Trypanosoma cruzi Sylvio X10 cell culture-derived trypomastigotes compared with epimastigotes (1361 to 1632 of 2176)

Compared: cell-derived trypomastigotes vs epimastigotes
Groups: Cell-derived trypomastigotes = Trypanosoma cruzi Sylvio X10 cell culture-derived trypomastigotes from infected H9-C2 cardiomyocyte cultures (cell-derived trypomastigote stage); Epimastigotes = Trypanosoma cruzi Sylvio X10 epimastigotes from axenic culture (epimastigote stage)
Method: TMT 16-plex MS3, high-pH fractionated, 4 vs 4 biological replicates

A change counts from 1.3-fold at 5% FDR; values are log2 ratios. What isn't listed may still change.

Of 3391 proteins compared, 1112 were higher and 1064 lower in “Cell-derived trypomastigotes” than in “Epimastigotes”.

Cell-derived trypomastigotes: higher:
TCDM_01279 (Dynein heavy chain) [V5BZ77] — +1.0, 4/4 agree
C4B63_17g84 (Calpain catalytic domain-containing protein) [A0A2V2VKL2] — +1.0, 4/4 agree
C4B63_17g115 (Putative ADP-ribosylation factor GTPase activating protein 1) [A0A2V2VRP2] — +1.0, 4/4 agree
TCDM_03556 (Adenylyl cyclase) [V5DJU3] — +1.0, 4/4 agree
C4B63_31g265 (Dihydroorotate dehydrogenase (fumarate)) [A0A2V2VAX6] — +1.0, 4/4 agree
TCDM_05509 (Uncharacterized protein) [V5BE61] — +1.0, 4/4 agree
C4B63_483g4 (Putative retrotransposon hot spot (RHS) protein) [A0A2V2UHC3] — +1.0, 4/4 agree
C3747_137g71 (Serine/threonine-protein phosphatase) [A0A2V2WA81] — +1.0, 4/4 agree
C4B63_97g25 (EF-hand domain-containing protein) [A0A2V2UT39] — +1.0, 4/4 agree
C3747_25g173 (SBDS-like protein) [A0A2V2X5N1] — +0.9, 4/4 agree
C3747_110g88 (D-aminoacyl-tRNA deacylase) [A0A2V2WDX8] — +0.9, 4/4 agree
C4B63_7g425 (Putative cell differentiation protein) [A0A2V2VX54] — +0.9, 4/4 agree
TCDM_03024 (Flagellar radial spoke protein) [V5B4W9] — +0.9, 4/4 agree
C4B63_85g68 (Putative heat shock protein 70 (Hsp70)) [A0A2V2UUL6] — +0.9, 4/4 agree
C4B63_23g188 (Putative kinesin) [A0A2V2VGC9] — +0.9, 4/4 agree
TCDM_02662 (Leucine-rich repeat protein (LRRP)) [V5BVG4] — +0.9, 4/4 agree
TCDM_11671 (Uncharacterized protein) [V5B484] — +0.9, 4/4 agree
C3747_261g20 (Uncharacterized protein) [A0A2V2VLH6] — +0.9, 4/4 agree
TCDM_08797 (Uncharacterized protein) [V5BBG5] — +0.9, 4/4 agree
C4B63_101g21 (FYVE-type domain-containing protein) [A0A2V2UVE9] — +0.9, 4/4 agree
ECC02_008011 (Cyclic nucleotide-binding domain-containing protein) [A0A7J6XYC5] — +0.9, 4/4 agree
C3747_143g101 (Histone H4) [A0A2V2UPG1] — +0.9, 4/4 agree
C4B63_147g165c (Putative ribosomal protein L38) [A0A2V2UND0] — +0.9, 4/4 agree
TCDM_05559 (Coiled-coil domain-containing protein 39) [V5DEU3] — +0.9, 4/4 agree
Tc00.1047053510301.30 (Uncharacterized protein) [Q4D0P9] — +0.9, 4/4 agree
C4B63_27g208 (RING-type domain-containing protein) [A0A2V2VCZ8] — +0.9, 4/4 agree
C4B63_52g168 (Uncharacterized protein) [A0A2V2V0R7] — +0.9, 4/4 agree
C4B63_13g270 (Fructose-bisphosphate aldolase) [A0A2V2VNN9] — +0.9, 4/4 agree
C4B63_14g68 (Paraflagellar rod component) [A0A2V2VN32] — +0.9, 4/4 agree
C4B63_46g27 (AAA+ ATPase domain-containing protein) [A0A2V2V430] — +0.9, 4/4 agree
TCDM_01392 (Calpain-like cysteine peptidase) [V5B8W5] — +0.9, 4/4 agree
TCDM_10080 (Obg-like ATPase 1) [V5B8C6] — +0.9, 4/4 agree
C4B63_55g56 (Uncharacterized protein) [A0A2V2V320] — +0.9, 4/4 agree
TCDM_04526 (arginine--tRNA ligase) [V5BQK5] — +0.9, 4/4 agree
C4B63_7g172 (Uncharacterized protein) [A0A2V2VVP7] — +0.9, 4/4 agree
C3747_43g150 (Uncharacterized protein) [A0A2V2VQC7] — +0.9, 4/4 agree
C3747_7g412 (XPC-binding domain-containing protein) [A0A2V2XJ89] — +0.9, 4/4 agree
Tc00.1047053508409.40 (Intraflagellar transport protein B2) [Q4DWU0] — +0.9, 4/4 agree
Tc00.1047053506945.200 (Mago nashi-like protein, putative) [Q4DX80] — +0.9, 4/4 agree
C3747_9g357 (RNA helicase) [A0A2V2XGH0] — +0.9, 4/4 agree
C4B63_331g5 (Hexosyltransferase) [A0A2V2UHC7] — +0.9, 4/4 agree
MOQ_004191 (Proteasome regulatory non-ATPase subunit 3, putative) [K2MXY3] — +0.9, 4/4 agree
TCDM_05168 (FAD-binding PCMH-type domain-containing protein) [V5BEU1] — +0.9, 4/4 agree
Tc00.1047053511909.40 (Succinate dehydrogenase [ubiquinone] flavoprotein subunit, mitochondrial) [Q4D4X1] — +0.9, 4/4 agree
C3747_112g80 (Putative inositol/phosphatidylinositol phosphatase) [A0A2V2WDH9] — +0.9, 4/4 agree
TCDM_02041 (WD repeat-containing protein 19) [V5BXK2] — +0.9, 4/4 agree
C4B63_196g27 (Putative peroxisomal membrane protein 4) [A0A2V2UKQ4] — +0.9, 4/4 agree
TCDM_03710 (Nuclear lim interactor-interacting factor) [V5BSW0] — +0.9, 4/4 agree
C4B63_80g16 (Uncharacterized protein) [A0A2V2UVF6] — +0.9, 4/4 agree
C4B63_10g116 (Flagellar Member 6) [A0A2V2VSF5] — +0.9, 4/4 agree
C4B63_69g318c (Uncharacterized protein) [A0A2V2UXP7] — +0.9, 4/4 agree
C3747_435g2 (Uncharacterized protein) [A0A2V2UZ34] — +0.9, 4/4 agree
Tc00.1047053504557.60 (Phytanoyl-CoA dioxygenase) [Q4D4M7] — +0.9, 4/4 agree
TCDM_04579 (Dynein heavy chain) [V5BQC6] — +0.9, 4/4 agree
Tc00.1047053506977.90 (Proteasome regulatory non-ATPase subunit 5, putative) [Q4DBY0] — +0.9, 4/4 agree
C4B63_23g85 (Leucine-rich repeat-containing protein) [A0A2V2VFT8] — +0.9, 4/4 agree
TCDM_01555 (UDP-N-acetylglucosamine diphosphorylase) [V5BYI4] — +0.9, 4/4 agree
C4B63_44g188 (C2 domain-containing protein) [A0A2V2V4G6] — +0.9, 4/4 agree
C4B63_6g98 (RNA uridylyltransferase) [A0A2V2VW64] — +0.9, 4/4 agree
C4B63_14g222 (Uncharacterized protein) [A0A2V2VR07] — +0.9, 4/4 agree
C3747_133g40 (Tubulin beta chain) [Q8STF3] — +0.9, 4/4 agree
C3747_89g850c (Small nuclear ribonucleoprotein E) [A0A2V2WJF6] — +0.9, 4/4 agree
C4B63_14g92 (Saposin B-type domain-containing protein) [A0A2V2VNM6] — +0.9, 4/4 agree
Tc00.1047053506435.420 (EF-hand domain-containing protein) [Q4E300] — +0.9, 4/4 agree
Tc00.1047053508899.110 (Actin-related protein 2, putative) [Q4DMP2] — +0.9, 4/4 agree
TCDM_06989 (U-box domain-containing protein) [V5BAU6] — +0.9, 4/4 agree
C4B63_26g257 (thioredoxin-dependent peroxiredoxin) [A0A2V2UHE6] — +0.9, 4/4 agree
GMPR (GMP reductase) [V5BAV1] — +0.9, 4/4 agree
C4B63_26g206 (glutamine--tRNA ligase) [A0A2V2VGE0] — +0.9, 4/4 agree
TCDM_14278 (40S ribosomal protein S16) [V5BQ45] — +0.9, 4/4 agree
C4B63_50g6 (Conserved oligomeric Golgi complex subunit 7) [A0A2V2V261] — +0.9, 4/4 agree
C4B63_128g42 (Putative paraflagellar rod component par4) [A0A2V2UQA6] — +0.9, 4/4 agree
TCDM_01047 (Enkurin domain-containing protein) [V5DS69] — +0.9, 4/4 agree
Tc00.1047053510187.250 (Dynein light chain) [Q4E4C6] — +0.9, 4/4 agree
Tc00.1047053508723.24 (J domain-containing protein) [Q4DFK5] — +0.9, 4/4 agree
TCDM_00969 (Vesicle-fusing ATPase) [V5DS04] — +0.9, 4/4 agree
C4B63_19g76 (Uncharacterized protein) [A0A2V2VJI8] — +0.9, 4/4 agree
C4B63_6g487 (Uncharacterized protein) [A0A2V2VX08] — +0.9, 4/4 agree
C4B63_7g258 (Right handed beta helix domain-containing protein) [A0A2V2W0M3] — +0.9, 4/4 agree
TCDM_12384 (Retrotransposon hot spot (RHS) protein) [V5ACF5] — +0.9, 4/4 agree
TCDM_02086 (Calmodulin) [V5BMR3] — +0.9, 4/4 agree
C4B63_43g863c (BolA-like protein) [A0A2V2V5D1] — +0.9, 4/4 agree
Tc00.1047053507053.10 (50S ribosomal protein L7Ae, putative) [Q4DTK4] — +0.9, 4/4 agree
TCDM_04999 (SMP-LTD domain-containing protein) [V5DG13] — +0.9, 4/4 agree
TCDM_14492 (Uncharacterized protein) [V5BV99] — +0.9, 4/4 agree
Tc00.1047053508693.20 (DNA topoisomerase I) [Q4DTW1] — +0.9, 4/4 agree
C4B63_20g349 (Uncharacterized protein) [A0A2V2VHL3] — +0.9, 4/4 agree
Tc00.1047053508533.40 (Ecotin-like protein 2) [Q4D4Y5] — +0.9, 4/4 agree
TCDM_03843 (Cyclophilin) [V5DJ29] — +0.8, 4/4 agree
C4B63_84g74 (Uncharacterized protein) [A0A2V2V004] — +0.8, 4/4 agree
C4B63_21g33 (Small GTP-binding protein Rab7) [K4ED39] — +0.8, 4/4 agree
C4B63_6g499 (Protein kinase domain-containing protein) [A0A2V2W1U9] — +0.8, 4/4 agree
C3747_252g6 (TerD domain-containing protein) [A0A2V2VNI9] — +0.8, 4/4 agree
C4B63_243g12 (Vta1/callose synthase N-terminal domain-containing protein) [A0A2V2UMA9] — +0.8, 4/4 agree
C4B63_13g250 (Flagellar associated protein) [A0A2V2VNQ8] — +0.8, 4/4 agree
TCDM_08331 (ABC transporter) [V5BCE1] — +0.8, 4/4 agree
C4B63_16g293 (Putative inositol 1,4,5-trisphosphate receptor) [A0A2V2VLN4] — +0.8, 4/4 agree
C3747_66g82 (Uncharacterized protein) [A0A2V2WSU4] — +0.8, 4/4 agree
TCDM_05074 (Coatomer subunit epsilon) [V5BJL5] — +0.8, 4/4 agree
Tc00.1047053507089.240 (Uncharacterized protein) [Q4DWM0] — +0.8, 4/4 agree
C4B63_42g193 (Putative ama1 protein) [A0A2V2VBE4] — +0.8, 4/4 agree
MOQ_006436 (Trichohyalin) [K2MVM4] — +0.8, 4/4 agree
C4B63_23g208 (Putative RNA polymerase-associated protein CTR9) [A0A2V2VFB3] — +0.8, 4/4 agree
C4B63_55g168 (Uncharacterized protein) [A0A2V2V0I3] — +0.8, 4/4 agree
C4B63_63g12 (Protein disulfide-isomerase) [A0A2V2V0S9] — +0.8, 4/4 agree
C4B63_8g505 (ER membrane protein complex subunit 7 beta-sandwich domain-containing protein) [A0A2V2VU91] — +0.8, 4/4 agree
C4B63_41g229 (Flagellum attachment zone protein 2) [A0A2V2V5M8] — +0.8, 4/4 agree
C3747_234g49 (Trypanosoma Tc-38 (p38) protein domain-containing protein) [A0A2V2VP44] — +0.8, 4/4 agree
C4B63_34g309 (Putative proteasome regulatory non-ATPase subunit 6) [A0A2V2VBM9] — +0.8, 4/4 agree
C4B63_21g109 (Uncharacterized protein) [A0A2V2VJT2] — +0.8, 4/4 agree
C4B63_7g353 (Uncharacterized protein) [A0A2V2VV17] — +0.8, 4/4 agree
C4B63_20g154 (Flagellar Member 7) [A0A2V2VHQ1] — +0.8, 4/4 agree
C3747_1g471 (Radial spoke head protein 9 homolog) [A0A2V2XP82] — +0.8, 4/4 agree
TCDM_02480 (Dynein heavy chain) [V5DMU2] — +0.8, 4/4 agree
C4B63_236g18 (Protein kinase A regulatory subunit) [A0A2V2UJ82] — +0.8, 4/4 agree
C4B63_63g46 (phosphoglycerate mutase (2,3-diphosphoglycerate-independent)) [A0A2V2UY04] — +0.8, 4/4 agree
C4B63_6g220 (Putative glycosomal membrane protein) [A0A2V2VY33] — +0.8, 4/4 agree
TCDM_02125 (MINDY deubiquitinase domain-containing protein) [V5BX46] — +0.8, 4/4 agree
C4B63_148g33 (Uncharacterized protein) [A0A2V2UR64] — +0.8, 4/4 agree
C3747_2g481 (Uncharacterized protein) [A0A2V2XL98] — +0.8, 4/4 agree
TCDM_03134 (EF-hand domain-containing protein) [V5BUD9] — +0.8, 4/4 agree
C4B63_4g422 (Kinesin-like protein) [A0A2V2VYJ2] — +0.8, 4/4 agree
C4B63_13g297 (Putative Axonemal inner arm dynein light chain) [A0A2V2UPK2] — +0.8, 4/4 agree
TCDM_04673 (Uncharacterized protein) [V5BKN5] — +0.8, 4/4 agree
C4B63_58g67 (glutaryl-CoA dehydrogenase (ETF)) [A0A2V2V240] — +0.8, 4/4 agree
C4B63_79g87 (phosphoglucomutase (alpha-D-glucose-1,6-bisphosphate-dependent)) [A0A2V2UVX8] — +0.8, 4/4 agree
C4B63_22g163 (Putative calpain cysteine peptidase) [A0A2V2VJA0] — +0.8, 4/4 agree
TCDM_09240 (Uncharacterized protein) [V5B626] — +0.8, 4/4 agree
C4B63_38g167 (Putative spermidine synthase) [A0A2V2VA51] — +0.8, 4/4 agree
TCDM_07527 (Cytochrome b5 heme-binding domain-containing protein) [V5BEB5] — +0.8, 4/4 agree
TCDM_07755 (DUF4200 domain-containing protein) [V5ATV5] — +0.8, 4/4 agree
C4B63_21g106 (FLA1-binding protein) [A0A2V2VGU3] — +0.8, 4/4 agree
MOQ_003329 (Proteasome regulatory non-ATPase subunit 11) [K2NUZ6] — +0.8, 4/4 agree
C3747_55g118 (Uncharacterized protein) [A0A2V2WTN5] — +0.8, 4/4 agree
mpx (thioredoxin-dependent peroxiredoxin) [O79469] — +0.8, 4/4 agree
C4B63_43g126 (ATP synthase subunit gamma, mitochondrial) [A0A2V2VAZ5] — +0.8, 4/4 agree

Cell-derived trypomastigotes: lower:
C4B63_61g24 (Putative FG-GAP repeat protein) [A0A2V2UZ19] — -0.8, 4/4 agree
C4B63_97g37 (Plasma membrane ATPase) [A0A2V2UT82] — -0.8, 4/4 agree
TCDM_08505 (Uncharacterized protein) [V5BC53] — -0.8, 4/4 agree
Q9NB56 (Cruzipain) — -0.8, 4/4 agree
C4B63_39g340 (Putative replication factor C, subunit 4) [A0A2V2V9H2] — -0.8, 4/4 agree
Tc00.1047053507035.120 (Uncharacterized protein) [Q4DNL4] — -0.8, 4/4 agree
G0Z1N6 (Nucleoplasmin-like domain-containing protein) — -0.8, 4/4 agree
C4B63_11g98 (TRF-Interacting Factor 2) [A0A2V2VSF3] — -0.8, 4/4 agree
Tc00.1047053509207.40 (Tripartite attachment complex protein 102) [Q4DH64] — -0.8, 4/4 agree
C3747_116g35 (Ribosomal protein S10p/S20) [A0A2V2WDB1] — -0.8, 4/4 agree
TCDM_07356 (Uncharacterized protein) [V5DAT1] — -0.8, 4/4 agree
C4B63_6g256 (dihydrolipoyllysine-residue succinyltransferase) [A0A2V2VWM6] — -0.8, 4/4 agree
C4B63_17g25 (Profilin) [A0A2V2VKF0] — -0.8, 4/4 agree
C3747_1g372 (Uncharacterized protein) [A0A2V2W1Z3] — -0.8, 4/4 agree
C4B63_127g61 (RING-type domain-containing protein) [A0A2V2UQC8] — -0.8, 4/4 agree
C4B63_48g160 (Putative mitochondrial RNA binding complex 1 subunit) [A0A2V2V382] — -0.8, 4/4 agree
Tc00.1047053507569.10 (Flagellar Member 3) [Q4CTC8] — -0.8, 4/4 agree
C4B63_26g126 (Putative retrotransposon hot spot (RHS) protein) [A0A2V2VDR5] — -0.8, 4/4 agree
TCDM_04928 (FCP1 homology domain-containing protein) [V5BPD9] — -0.8, 4/4 agree
C4B63_113g34 (Putative ABC transporter) [A0A2V2UV20] — -0.8, 4/4 agree
TCDM_00169 (Cystathione gamma lyase) [V5DUQ5] — -0.8, 4/4 agree
C4B63_25g317 (Putative threonine synthase) [A0A2V2VE11] — -0.8, 4/4 agree
Tc00.1047053509999.70 (Uncharacterized protein) [Q4DKK7] — -0.8, 4/4 agree
TCDM_04552 (Ribonucleoside-diphosphate reductase) [V5DH46] — -0.8, 4/4 agree
C4B63_16g273 (Putative cysteine proteinase) [A0A2V2VLQ4] — -0.8, 4/4 agree
MOQ_004543 (Trans-sialidase, putative) [K2M9C1] — -0.8, 4/4 agree
ECC02_000357 (sterol 22-desaturase) [A0A7J6YKV7] — -0.8, 4/4 agree
Tc00.1047053507517.50 (Uncharacterized protein) [Q4D8U0] — -0.8, 4/4 agree
TCDM_05606 (methionine--tRNA ligase) [V5DEM3] — -0.8, 4/4 agree
TCDM_10202 (TAP42-like protein) [V5AN63] — -0.8, 4/4 agree
C4B63_4g177 (AAA+ ATPase domain-containing protein) [A0A2V2VYV6] — -0.8, 4/4 agree
C4B63_25g234 (RNA cytidine acetyltransferase) [A0A2V2VDR0] — -0.8, 4/4 agree
MOQ_002083 (Uncharacterized protein) [K2P9E5] — -0.8, 4/4 agree
C4B63_20g61 (Uncharacterized protein) [A0A2V2VI85] — -0.8, 4/4 agree
TCDM_14514 (RNA polymerase-like protein) [V5BGQ6] — -0.8, 4/4 agree
C3747_31g69 (DNA polymerase) [A0A2V2X2U6] — -0.8, 4/4 agree
C3747_96g103 (Protein phosphatase inhibitor 2) [A0A2V2WH63] — -0.8, 4/4 agree
C4B63_32g268 (Putative lysophospholipase) [A0A2V2V9U5] — -0.8, 4/4 agree
sca1 (Calcium-transporting ATPase) [O96608] — -0.8, 4/4 agree
TCDM_01418 (Intraflagellar transport complex B protein 46 C terminal-domain-containing protein) [V5BU25] — -0.8, 4/4 agree
C4B63_41g197 (Integral membrane bound transporter domain-containing protein) [A0A2V2V8K2] — -0.8, 4/4 agree
C4B63_16g155 (Short-chain dehydrogenase) [A0A2V2VLZ6] — -0.8, 4/4 agree
Tc00.1047053510105.210 (Mitochondrial ATP-dependent zinc metallopeptidase, putative) [Q4DZT3] — -0.8, 4/4 agree
C3747_99g150 (Putative 2-aminoethylphosphonate:pyruvateaminotransferase-likeprotein,putative) [A0A2V2WIL3] — -0.8, 4/4 agree
C4B63_4g429 (Putative RNA-binding protein) [A0A2V2W136] — -0.8, 4/4 agree
C4B63_304g12 (Uncharacterized protein) [A0A2V2ULC8] — -0.8, 4/4 agree
C4B63_47g87 (Uncharacterized protein) [A0A2V2V9B2] — -0.8, 4/4 agree
MOQ_010232 (Amidase domain-containing protein) [K2MUT2] — -0.8, 4/4 agree
Tc00.1047053508153.454 (Uncharacterized protein) [Q4E645] — -0.8, 4/4 agree
C4B63_58g137 (Thioesterase domain-containing protein) [A0A2V2UZ38] — -0.8, 4/4 agree
TCDM_06535 (Uncharacterized protein) [V5BGK1] — -0.8, 4/4 agree
TCDM_00752 (SUI1 domain-containing protein) [V5C0H7] — -0.8, 4/4 agree
TCDM_01651 (GTP-binding protein) [V5DQF8] — -0.8, 4/4 agree
TCDM_03501 (CUE domain-containing protein) [V5BTA0] — -0.8, 4/4 agree
TCDM_07278 (Dihydrolipoamide acetyltransferase component of pyruvate dehydrogenase complex) [V5BJF4] — -0.8, 4/4 agree
C4B63_42g81 (Putative DREV methyltransferase) [A0A2V2V572] — -0.8, 4/4 agree
ECC02_003625 (Calpain catalytic domain-containing protein) [A0A7J6YAA1] — -0.8, 4/4 agree
C4B63_19g30 (cysteine desulfurase) [A0A2V2VIF1] — -0.8, 4/4 agree
C3747_89g134 (Putative mitochondrial oligo U binding protein TBRGG1) [A0A2V2WIW4] — -0.8, 4/4 agree
TCDM_01271 (RRM domain-containing protein) [V5BZ70] — -0.8, 4/4 agree
TCDM_07411 (Protein kinase domain-containing protein) [V5AUL7] — -0.8, 4/4 agree
Tc00.1047053506559.380 (Centrin, putative) [Q4E591] — -0.8, 4/4 agree
Tc00.1047053509051.20 (Amastin, putative) [Q4CVL1] — -0.8, 4/4 agree
Tc00.1047053510325.40 (Acyltransferase, putative) [Q4CXY2] — -0.8, 4/4 agree
TCDM_01537 (Kinesin motor domain-containing protein) [V5BPQ1] — -0.8, 4/4 agree
TCDM_04169 (Prokaryotic-type class I peptide chain release factors domain-containing protein) [V5BLU1] — -0.7, 4/4 agree
Tc00.1047053507159.30 (Uncharacterized protein) [Q4D0Z2] — -0.7, 4/4 agree
TCDM_01629 (Peroxisomal targeting signal type 2 receptor) [V5BPB2] — -0.7, 4/4 agree
C4B63_52g157 (Serine hydroxymethyltransferase) [A0A2V2V108] — -0.7, 4/4 agree
C3747_60g169 (Uncharacterized protein) [A0A2V2WRR4] — -0.7, 4/4 agree
C4B63_49g162 (Putative 60S ribosomal protein L14) [A0A2V2V4S0] — -0.7, 4/4 agree
Tc00.1047053508461.174 (Splicing factor 3B subunit 10) [Q4E4U3] — -0.7, 4/4 agree
Tc00.1047053510817.60 (Lysine decarboxylase-like protein) [Q4CYG8] — -0.7, 4/4 agree
C3747_76g225 (Macro domain-containing protein) [A0A2V2WM02] — -0.7, 4/4 agree
TCDM_05870 (Plus3 domain-containing protein) [V5BHW6] — -0.7, 4/4 agree
C4B63_4g497 (GDP-mannose 4,6-dehydratase) [A0A2V2VY93] — -0.7, 4/4 agree
C4B63_95g55 (Putative ubiquitin-like protein) [A0A2V2UYK8] — -0.7, 4/4 agree
C3747_28g90 (Putative heat shock 70 kDa protein, mitochondrial) [A0A2V2X495] — -0.7, 4/4 agree
C4B63_42g82 (Putative RNA-binding protein) [A0A2V2V833] — -0.7, 4/4 agree
TCDM_03071 (Uncharacterized protein) [V5BK27] — -0.7, 4/4 agree
Tc00.1047053508851.200 (NUP-1 protein) [Q4DJB4] — -0.7, 4/4 agree
C4B63_123g35 (HEAT repeat-containing protein 1) [A0A2V2UQP6] — -0.7, 4/4 agree
TCDM_08160 (Poly(A)-specific ribonuclease PARN) [V5ASU9] — -0.7, 4/4 agree
C3747_19g72 (Kinetoplast DNA-associated protein) [A0A2V2X9Q7] — -0.7, 4/4 agree
Tc00.1047053511807.50 (Uncharacterized protein) [Q4E1E0] — -0.7, 4/4 agree
C4B63_90g55 (Putative TPR-repeat protein) [A0A2V2UU44] — -0.7, 4/4 agree
C4B63_76g30 (Putative prefoldin) [A0A2V2UYM4] — -0.7, 4/4 agree
TCDM_09354 (DNA-directed RNA polymerase III subunit RPC3) [V5BEQ8] — -0.7, 4/4 agree
TCDM_02056 (Uncharacterized protein) [V5BX06] — -0.7, 4/4 agree
C4B63_40g112 (Uncharacterized protein) [A0A2V2V6A7] — -0.7, 4/4 agree
C4B63_2g700 (Uncharacterized protein) [A0A2V2W1J9] — -0.7, 4/4 agree
C4B63_16g95 (RNA helicase) [A0A2V2VPY0] — -0.7, 4/4 agree
C4B63_38g53 (Plasma membrane ATPase) [A0A2V2V7T1] — -0.7, 4/4 agree
C4B63_83g72 (Putative replication Factor A 28 kDa subunit) [A0A2V2UUY3] — -0.7, 4/4 agree
C4B63_336g16 (Putative amino acid transporter) [A0A2V2UHB4] — -0.7, 4/4 agree
MOQ_005266 (E3 ubiquitin-protein ligase) [K2M7A9] — -0.7, 4/4 agree
Tc00.1047053509717.30 (Exportin-1/Importin-beta-like domain-containing protein) [Q4DMG8] — -0.7, 4/4 agree
C4B63_2g299 (Histidine phosphatase superfamily (Branch 1)) [A0A2V2W287] — -0.7, 4/4 agree
C4B63_55g246c (LSM domain-containing protein) [A0A2V2V6F0] — -0.7, 4/4 agree
ECC02_004772 (NUP-1 protein) [A0A7J6Y6D5] — -0.7, 4/4 agree
TCDM_07007 (Uncharacterized protein) [V5DBH6] — -0.7, 4/4 agree
C4B63_11g491 (Trypanothione synthetase) [A0A2V2VT50] — -0.7, 4/4 agree
C3747_488g5 (Uncharacterized protein) [A0A2V2UVK8] — -0.7, 4/4 agree
Tc00.1047053508637.150 (Ribonuclease L inhibitor, putative) [Q4DLI2] — -0.7, 4/4 agree
C4B63_2g536 (Putative diacylglycerol acyltransferase) [A0A2V2W5K4] — -0.7, 4/4 agree
MOQ_000609 (Uncharacterized protein) [K2NVY8] — -0.7, 4/4 agree
C4B63_32g236 (Transketolase) [A0A2V2VCH0] — -0.7, 4/4 agree
Tc00.1047053511289.59 (HTH cro/C1-type domain-containing protein) [Q4DD14] — -0.7, 4/4 agree
TCDM_02089 (Uncharacterized protein) [V5BSD6] — -0.7, 4/4 agree
MOQ_006563 (leucine--tRNA ligase) [K2N4Q5] — -0.7, 4/4 agree
TCDM_07535 (Uncharacterized protein) [V5BIS2] — -0.7, 4/4 agree
C3747_21g57 (Uncharacterized protein) [A0A2V2X8I7] — -0.7, 4/4 agree
TCDM_07178 (Heterogeneous nuclear ribonucleoprotein H/F) [V5BF44] — -0.7, 4/4 agree
C4B63_25g254 (Uncharacterized protein) [A0A2V2VGA3] — -0.7, 4/4 agree
TCDM_05404 (Uncharacterized protein) [V5BND7] — -0.7, 4/4 agree
C4B63_26g190 (Protein kinase) [A0A2V2VDK5] — -0.7, 4/4 agree
C4B63_141g14 (Putative retrotransposon hot spot (RHS) protein) [A0A2V2URM3] — -0.7, 4/4 agree
C4B63_2g176 (Putative elongation factor 1-alpha) [A0A2V2W1M0] — -0.7, 4/4 agree
C4B63_328g10 (Putative multidrug resistance protein E) [A0A2V2UIS0] — -0.7, 4/4 agree
C4B63_17g103 (Putative kinetoplast polyadenylation/uridylation factor 2) [A0A2V2VLF3] — -0.7, 4/4 agree
C3747_18g355 (Putative ABC transporter) [A0A2V2VZT4] — -0.7, 4/4 agree
TCDM_00519 (RNA-binding protein) [V5BWY8] — -0.7, 4/4 agree
ECC02_002246 (3-oxo-5-alpha-steroid) [A0A7J6YD42] — -0.7, 4/4 agree
TCDM_05177 (Zinc-finger protein ZPR1) [V5BJH3] — -0.7, 4/4 agree
TCDM_03103 (Glutamate dehydrogenase) [V5B4M0] — -0.7, 4/4 agree
C4B63_32g21 (START domain-containing protein) [A0A2V2VDN9] — -0.7, 4/4 agree
TCDM_04160 (Mitochondrial RNA binding complex 1 subunit) [V5DI82] — -0.7, 4/4 agree
TCDM_04036 (Uncharacterized protein) [V5DIL5] — -0.7, 4/4 agree
TCDM_01142 (Protein kinase) [V5BQE9] — -0.7, 4/4 agree
Tc00.1047053507077.50 (Double-stranded DNA-binding domain containing protein) [Q4CW73] — -0.7, 4/4 agree
TCDM_04758 (Short chain 3-hydroxyacyl-CoA dehydrogenase) [V5BPS0] — -0.7, 4/4 agree
C3747_19g182 (Ribosome assembly factor mrt4) [A0A2V2XAT3] — -0.7, 4/4 agree
C4B63_32g47 (RRM domain-containing protein) [A0A2V2VAH4] — -0.7, 4/4 agree
C4B63_42g51 (Putative mitochondrial oligo U binding protein TBRGG1) [A0A2V2V806] — -0.7, 4/4 agree
C4B63_12g318 (BSD domain-containing protein) [A0A2V2VQ14] — -0.7, 4/4 agree
C3747_22g330 (Putative proteasome regulatory ATPase subunit 1) [A0A2V2WK86] — -0.7, 4/4 agree